## CXE7, Probable carboxylesterase 7, Arabidopsis thaliana

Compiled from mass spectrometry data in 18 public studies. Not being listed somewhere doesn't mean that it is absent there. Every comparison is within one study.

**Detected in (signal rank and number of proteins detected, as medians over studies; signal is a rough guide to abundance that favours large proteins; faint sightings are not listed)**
- shoot  rank 1900 of 4100 (2 studies, 1200 to 2600)
- rosette  rank 2100 of 4000 (2 studies, 1200 to 2900)
- seedling  rank 2600 of 6100 (5 studies, 2200 to 3800)
- leaf epidermis (Arabidopsis thaliana with Fusarium graminearum)  rank 2000 of 3600 (1 study)
- leaf  rank 1900 of 3000 (5 studies, 770 to 2000)
- whole plant  rank 3700 of 6500 (3 studies, 2000 to 4600)

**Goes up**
- Arabidopsis thaliana plants | carbon starvation vs control with carbon, in atg7 knockout | 15x (n=4)
- Arabidopsis thaliana plants | carbon starvation vs control with carbon, in atg8 nine-gene mutant | quantified only in atg8 carbon starvation (n=4)

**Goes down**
- leaves of 28-day-old Arabidopsis thaliana plants | pNHP1 line vs wild type | 1.6x (n=3)
- leaves of 28-day-old Arabidopsis thaliana plants | pNHP2 line vs wild type | 1.6x (n=3)
- shoots of 14-day-old Arabidopsis thaliana seedlings grown on MS Gelzan plates | proUBQ10::sfGFP-MfnG (OMY-producing) vs wild type | 1.6x (n=3)
- Arabidopsis thaliana plants | nitrogen starvation vs control with nitrogen, in atg5 knockout | 2x (n=4)
- Arabidopsis thaliana plants | nitrogen starvation vs control with nitrogen, in atg7 knockout | 3.8x (n=4)